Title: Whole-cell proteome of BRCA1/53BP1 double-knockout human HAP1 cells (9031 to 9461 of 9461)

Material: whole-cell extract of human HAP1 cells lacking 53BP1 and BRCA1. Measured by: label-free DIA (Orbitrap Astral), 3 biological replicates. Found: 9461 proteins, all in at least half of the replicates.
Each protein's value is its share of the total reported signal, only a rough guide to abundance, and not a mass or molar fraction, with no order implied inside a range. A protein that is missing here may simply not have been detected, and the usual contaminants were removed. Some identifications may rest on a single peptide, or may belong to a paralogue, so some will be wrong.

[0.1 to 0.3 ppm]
• ABTB2 [Q8N961]
• ADCK2 [Q7Z695]
• ADRA2B [P18089]
• AGR3/AGR2 [Q8TD06]
• AK7 [Q96M32]
• ANKH [Q9HCJ1]
• ANKRD13B [Q86YJ7]
• ANPEP [P15144]
• APH1B [Q8WW43]
• ARAP2 [Q8WZ64]
• ARHGEF3 [Q9NR81]
• ARHGEF39 [Q8N4T4]
• ATP23 [Q9Y6H3]
• B4GALT2 [O60909]
• BAHCC1 [Q9P281]
• BFAR [Q9NZS9]
• BNC1 [Q01954]
• BTD [P43251]
• C8orf76/ZHX1-C8orf76 [Q96K31]
• CC2D2A [Q9P2K1]
• CCDC149 [Q6ZUS6]
• CCDC34 [Q96HJ3]
• CCNE1 [P24864]
• CCSAP [Q6IQ19]
• CDKL5 [O76039]
• CRAMP1 [Q96RY5]
• CXorf49 [A8MYA2]
• CXXC5 [Q7LFL8]
• DDN [O94850]
• DDX60 [Q8IY21]
• DEPDC5 [O75140]
• DGCR6L/DGCR6 [Q9BY27]
• DNAJC18 [Q9H819]
• DNAJC24 [Q6P3W2]
• DOCK4 [Q8N1I0]
• DPEP1 [P16444]
• DUSP22 [Q9NRW4]
• EFEMP1 [Q12805]
• EID1 [Q9Y6B2]
• ETS1 [P14921]
• FAXC [Q5TGI0]
• FGD6 [Q6ZV73]
• FHIP1A [Q05DH4]
• FOXF1 [Q12946]
• GINM1 [Q9NU53]
• GLRB [P48167]
• GMCL1 [Q96IK5]
• GRID1 [Q9ULK0]
• GRTP1 [Q5TC63]
• GSTT2/GSTT2B [P0CG29]
• HECTD2 [Q5U5R9]
• HIVEP1 [P15822]
• HNF4G [Q14541]
• HTRA1 [Q92743]
• IRAK1BP1 [Q5VVH5]
• KAT6B [Q8WYB5]
• KCTD17 [Q8N5Z5]
• KCTD2 [Q14681]
• KCTD6 [Q8NC69]
• KIZ [Q2M2Z5]
• KLHL21 [Q9UJP4]
• LCA5 [Q86VQ0]
• LMOD1 [P29536]
• LMX1B [O60663]
• LRFN3 [Q9BTN0]
• LRP11 [Q86VZ4]
• MBNL3 [Q9NUK0]
• MFSD3 [Q96ES6]
• MPND [Q8N594]
• NCKAP5L [Q9HCH0]
• NDFIP1 [Q9BT67]
• NOVA2 [Q9UNW9]
• NRSN2 [Q9GZP1]
• OAZ2 [O95190]
• ODAD4 [Q96NG3]
• PABPC1L2A [Q5JQF8]
• PGGHG [Q32M88]
• PIGP [P57054]
• PLPPR3 [Q6T4P5]
• POU3F3/POU3F4 [P20264]
• PPM1M [Q96MI6]
• PPP1R15B [Q5SWA1]
• PPP1R3F [Q6ZSY5]
• PRDM4 [Q9UKN5]
• PRKCE [Q02156]
• PRKCQ [Q04759]
• PXDC1 [Q5TGL8]
• RARG [P13631]
• RELB [Q01201]
• RTKN [Q9BST9]
• RTN1 [Q16799]
• RUNDC3B [Q96NL0]
• SANBR [Q6NSI8]
• SBK1 [Q52WX2]
• SCML1 [Q9UN30]
• SEMA4D [Q92854]
• SLC10A4 [Q96EP9]
• SLC2A3/SLC2A14 [P11169]
• SLC2A4RG [Q9NR83]
• SLC30A4 [O14863]
• SLC35G2 [Q8TBE7]
• SLC38A3 [Q99624]
• SNN [O75324]
• SNX19 [Q92543]
• SOX8 [P57073]
• STS [P08842]
• THAP9 [Q9H5L6]
• THY1 [P04216]
• TLE4 [Q04727]
• TMEM143 [Q96AN5]
• TMEM59L [Q9UK28]
• TOP1MT [Q969P6]
• TOX2 [Q96NM4]
• TTPA [P49638]
• TUG1 [A0A6I8PU40]
• TULP4 [Q9NRJ4]
• USP12 [O75317]
• UTP14C [Q5TAP6]
• ZBTB25 [P24278]
• ZC3H3 [Q8IXZ2]
• ZDHHC18 [Q9NUE0]
• ZIC5 [Q96T25]
• ZNF224/ZNF221 [Q9NZL3]
• ZNF263 [O14978]
• ZNF276 [Q8N554]
• ZNF335 [Q9H4Z2]
• ZNF397 [Q8NF99]
• ZNF410 [Q86VK4]
• ZNF449 [Q6P9G9]
• ZNF526 [Q8TF50]
• ZNF624 [Q9P2J8]
• ZNF761/ZNF765 [Q86XN6]

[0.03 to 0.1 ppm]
• ABTB3 [A6QL63]
• ADAMTS2 [O95450]
• ADGRE2 [Q9UHX3]
• ALPK1 [Q96QP1]
• ANKRD63 [C9JTQ0]
• APLF [Q8IW19]
• ARHGAP26 [Q9UNA1]
• ARHGAP42 [A6NI28]
• ARL4C/ARL4D [P56559]
• ATXN7L2 [Q5T6C5]
• BCL3 [P20749]
• BCL6 [P41182]
• BCO1 [Q9HAY6]
• BTBD8 [Q5XKL5]
• BTG1 [P62324]
• C12orf57 [Q99622]
• C1orf21 [Q9H246]
• C1RL [Q9NZP8]
• CADPS [Q9ULU8]
• CBY1 [Q9Y3M2]
• CCDC126 [Q96EE4]
• CCN1 [O00622]
• CDC14A [Q9UNH5]
• CEBPD [P49716]
• CEP112 [Q8N8E3]
• CEP295 [Q9C0D2]
• CLSTN3 [Q9BQT9]
• CMPK2 [Q5EBM0]
• CNK3/IPCEF1 [G9CGD6]
• COMMD6 [Q7Z4G1]
• CSAD [Q9Y600]
• DMTF1 [Q9Y222]
• DPP4 [P27487]
• DSC2 [Q02487]
• ELL3 [Q9HB65]
• ENTREP3 [P81408]
• ESPN [B1AK53]
• F2R [P25116]
• FAAP20 [Q6NZ36]
• FAM174A [Q8TBP5]
• FAM174B [Q3ZCQ3]
• FAM78A [Q5JUQ0]
• FANCC [Q00597]
• FAT4 [Q6V0I7]
• FBXO41 [Q8TF61]
• FBXW7 [Q969H0]
• FLRT2 [O43155]
• FMN2 [Q9NZ56]
• FRMD4A [Q9P2Q2]
• FRS2 [Q8WU20]
• FUT4 [P22083]
• FUZ [Q9BT04]
• FZD1 [Q9UP38]
• GAS2L1 [Q99501]
• GLRX [P35754]
• GLT8D2 [Q9H1C3]
• GPX3 [P22352]
• GRAMD2B [Q96HH9]
• GRIK2 [Q13002]
• GYPC [P04921]
• H2BC18/H2BC9 [Q5QNW6]
• HAPSTR2 [A0A7P0TBJ1]
• HES1 [Q14469]
• HEXIM2 [Q96MH2]
• HIPK1/HIPK3 [Q86Z02]
• HOXA11 [P31270]
• HPCAL4 [Q9UM19]
• ICA1L [Q8NDH6]
• IDUA [P35475]
• IL13RA1 [P78552]
• IRX3 [P78415]
• KCTD13 [Q8WZ19]
• KIF24 [Q5T7B8]
• KLF12 [Q9Y4X4]
• KLHL2 [O95198]
• LEPROT [O15243]
• LMF1 [Q96S06]
• LOX [P28300]
• LPAR3 [Q9UBY5]
• LRIG1 [Q96JA1]
• LRRC31 [Q6UY01]
• LRRTM3 [Q86VH5]
• LYST [Q99698]
• MAB21L1/MAB21L2 [Q13394]
• MAL2 [Q969L2]
• MAP6D1 [Q9H9H5]
• MDM1 [Q8TC05]
• MED28 [Q9H204]
• MINDY4 [Q4G0A6]
• MITF [O75030]
• MKKS [Q9NPJ1]
• MRPL36 [Q9P0J6]
• MSANTD3 [Q96H12]
• NAIF1 [Q69YI7]
• NAT9 [Q9BTE0]
• NATD1 [Q8N6N6]
• NDEL1 [Q9GZM8]
• NEK8 [Q86SG6]
• NSMF [Q6X4W1]
• NUAK1 [O60285]
• OSMR [Q99650]
• OTUD1 [Q5VV17]
• PAM [P19021]
• PAQR3 [Q6TCH7]
• PCDH20 [Q8N6Y1]
• PCNX1 [Q96RV3]
• PHLDA3 [Q9Y5J5]
• PMS2CL [Q68D20]
• PPP1R3E [Q9H7J1]
• PPP2R2B [Q00005]
• PRRX2/PRRX1 [Q99811]
• RALGDS [Q12967]
• RGPD8 [O14715]
• RHBDF1 [Q96CC6]
• RMND5B [Q96G75]
• RNF11 [Q9Y3C5]
• RPS6KA2 [Q15349]
• RSC1A1 [Q92681]
• RTL5 [Q5HYW3]
• S100A14 [Q9HCY8]
• SCAND1 [P57086]
• SDC3 [O75056]
• SETDB2 [Q96T68]
• SH3PXD2A [Q5TCZ1]
• SHC2 [P98077]
• SIGIRR [Q6IA17]
• SLC25A42 [Q86VD7]
• SLC2A13 [Q96QE2]
• SLC2A6 [Q9UGQ3]
• SLCO3A1 [Q9UIG8]
• SLF1 [Q9BQI6]
• SMIM11 [P58511]
• SMIM7 [Q9BQ49]
• SRCIN1 [Q9C0H9]
• ST8SIA2 [Q92186]
• STARD13 [Q9Y3M8]
• STING1 [Q86WV6]
• SUSD6 [Q92537]
• SYDE2 [Q5VT97]
• SYN1 [P17600]
• SYT2 [Q8N9I0]
• TBC1D19 [Q8N5T2]
• TCAIM [Q8N3R3]
• TCF15 [Q12870]
• THAP10 [Q9P2Z0]
• TMCO4 [Q5TGY1]
• TMEM14C [Q9P0S9]
• TMEM200A [Q86VY9]
• TMEM219 [Q86XT9]
• TMEM238 [C9JI98]
• TMEM267 [Q0VDI3]
• TNFRSF21 [O75509]
• TNKS2 [Q9H2K2]
• TNMD [Q9H2S6]
• TRIM23 [P36406]
• TRIM62 [Q9BVG3]
• TRMT12 [Q53H54]
• TTBK2 [Q6IQ55]
• TTLL7 [Q6ZT98]
• UNKL [Q9H9P5]
• USP18 [Q9UMW8]
• USP43 [Q70EL4]
• USP53 [Q70EK8]
• USPL1 [Q5W0Q7]
• VIL1 [P09327]
• VWA5B2 [Q8N398]
• ZBTB41 [Q5SVQ8]
• ZC3H12A [Q5D1E8]
• ZDHHC15 [Q96MV8]
• ZFPM1 [Q8IX07]
• ZKSCAN2 [Q63HK3]
• ZMAT3 [Q9HA38]
• ZNF213 [O14771]
• ZNF260 [Q3ZCT1]
• ZNF274 [Q96GC6]
• ZNF420 [Q8TAQ5]
• ZNF44/ZNF563 [P15621]
• ZNF616 [Q08AN1]
• ZNF696 [Q9H7X3]
• ZNF888 [P0CJ79]
• ZSCAN31 [Q96LW9]

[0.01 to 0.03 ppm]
• ALX4 [Q9H161]
• APLP1 [P51693]
• ATMIN [O43313]
• BBC3 [Q9BXH1]
• BMP7 [P18075]
• C1orf74 [Q96LT6]
• C6orf136 [Q5SQH8]
• CAPRIN2 [Q6IMN6]
• CCDC9B [Q6ZUT6]
• CCSER2 [Q9H7U1]
• CDHR1 [Q96JP9]
• CEP170P1 [Q96L14]
• CHST6 [Q9GZX3]
• CNRIP1 [Q96F85]
• CREB3L4 [Q8TEY5]
• DSEL [Q8IZU8]
• DTX4 [Q9Y2E6]
• EDA [Q92838]
• EFCAB11 [Q9BUY7]
• ERVK-24 [P63145]
• FAM110A [Q9BQ89]
• FRMD5 [Q7Z6J6]
• GLI4 [P10075]
• GPRIN3 [Q6ZVF9]
• GTF2H2C [Q6P1K8]
• HAL [P42357]
• INSIG1 [O15503]
• IQSEC2 [Q5JU85]
• KCNN2 [Q9H2S1]
• KIF26A [Q9ULI4]
• KLF4 [O43474]
• KMT2E [Q8IZD2]
• KRBA1 [A5PL33]
• LAYN [Q6UX15]
• LHX4/LHX3 [Q969G2]
• LRP12 [Q9Y561]
• LTBP4 [Q8N2S1]
• MDFIC [Q9P1T7]
• MRAS [O14807]
• MT-ND3 [P03897]
• NAA11 [Q9BSU3]
• NACA4P [Q9BZK3]
• NAP1L2 [Q9ULW6]
• NGFR [P08138]
• NKX3-2 [P78367]
• NRIP3 [Q9NQ35]
• OSBPL7 [Q9BZF2]
• PAX9/PAX1 [P55771]
• PCBP3 [P57721]
• PCDH11X/PCDH11Y [Q9BZA7]
• PDE4A [P27815]
• PHTF2 [Q8N3S3]
• PKIG [Q9Y2B9]
• PNCK [Q6P2M8]
• PROSER3 [Q2NL68]
• REV1 [Q9UBZ9]
• RTN4R [Q9BZR6]
• RWDD3 [Q9Y3V2]
• SAYSD1 [Q9NPB0]
• SCN5A [Q14524]
• SFI1 [A8K8P3]
• SH2B2 [O14492]
• SLC10A7 [Q0GE19]
• SLC37A3 [Q8NCC5]
• SLC9B2 [Q86UD5]
• ST8SIA4 [Q92187]
• STOX2 [Q9P2F5]
• STYK1 [Q6J9G0]
• TBX20 [Q9UMR3]
• TCF19 [Q9Y242]
• TIMM10B [Q9Y5J6]
• TLNRD1 [Q9H1K6]
• TSPAN7 [P41732]
• TUBB8 [Q3ZCM7]
• WDR5B [Q86VZ2]
• WIPI1 [Q5MNZ9]
• ZFAT [Q9P243]
• ZFP90 [Q8TF47]
• ZNF12 [P17014]
• ZNF124 [Q15973]
• ZNF160/ZNF766 [Q9HCG1]
• ZNF282 [Q9UDV7]
• ZNF296 [Q8WUU4]
• ZNF561 [Q8N587]
• ZNF71 [Q9NQZ8]

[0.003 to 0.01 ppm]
• AFMID [Q63HM1]
• ANK1 [P16157]
• BEND5 [Q7L4P6]
• CEP57L1 [Q8IYX8]
• CIPC [Q9C0C6]
• CRPPA [A4D126]
• CST6 [Q15828]
• GJA1 [P17302]
• GPR161 [Q8N6U8]
• IDNK [Q5T6J7]
• KIFC3 [Q9BVG8]
• MOAP1 [Q96BY2]
• NFE2L2 [Q16236]
• PCDHGB7/PCDHGB3/PCDHGA11/… [Q9Y5F8]
• PLPPR2 [Q96GM1]
• PPP1R26 [Q5T8A7]
• SAMD10 [Q9BYL1]
• SLCO4C1 [Q6ZQN7]
• SPRY1 [O43609]
• TIMP2 [P16035]
• ZBTB49 [Q6ZSB9]
• ZNF747/ZNF764 [Q9BV97]

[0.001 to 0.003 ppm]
• FBF1 [Q8TES7]
• FRAT2 [O75474]
• METTL22 [Q9BUU2]
• MICALL2 [Q8IY33]
• RHOU [Q7L0Q8]
• S1PR5 [Q9H228]
• SLC22A15 [Q8IZD6]
• SVBP [Q8N300]
• TMEM129 [A0AVI4]
• TRAM1L1 [Q8N609]
• WBP1L [Q9NX94]